Glycine max Plastid lipid-associated protein/fibrillin conserved domain-containing protein (LOC100803742)

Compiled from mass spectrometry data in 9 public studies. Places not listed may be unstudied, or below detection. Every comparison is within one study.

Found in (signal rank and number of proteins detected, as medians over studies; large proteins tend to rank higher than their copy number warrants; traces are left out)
* leaf (Glycine max with Tetranychus urticae): #250 of 840 (1 study)
* leaf: #460 of 1800 (4 studies, 230 to 490)
* alternative protein food: #1200 of 4300 (1 study)
* root: #1700 of 5500 (1 study)
* tofu: #860 of 1300 (1 study)
* radicle: #1900 of 3100 (1 study)
* seed: #2000 of 3500 (1 study)